Title: DG 33:4

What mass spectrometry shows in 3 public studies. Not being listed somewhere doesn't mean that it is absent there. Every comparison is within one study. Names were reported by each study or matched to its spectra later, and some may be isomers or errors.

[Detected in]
• blood plasma (Homo sapiens): 1 study
• kidney (Mus musculus): 1 study
• inguinal adipose tissue (Mus musculus): 1 study
• blood plasma (Rattus norvegicus): 1 study